**UGP2 – UTP--glucose-1-phosphate uridylyltransferase, Canis lupus [E2R5R9]**

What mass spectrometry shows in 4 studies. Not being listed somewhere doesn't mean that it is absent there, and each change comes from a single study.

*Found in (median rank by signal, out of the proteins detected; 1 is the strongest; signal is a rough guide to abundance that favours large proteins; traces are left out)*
MDCK cells (Canis lupus familiaris with Influenza A virus); #600 of 1300 (1 study)
SI-6 cells (Canis lupus familiaris with Influenza A virus); #640 of 1300 (1 study)
endothelial colony-forming cells; #2200 of 7200 (1 study)

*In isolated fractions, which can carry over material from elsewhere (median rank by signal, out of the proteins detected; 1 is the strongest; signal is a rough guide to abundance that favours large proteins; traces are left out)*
adipose-derived mesenchymal stem cells, culture medium; #220 of 770 (1 study)
proximal colon, mucus; #770 of 3200 (1 study)
distal colon, mucus; #820 of 3600 (1 study)
cecum, mucus; #800 of 2700 (1 study)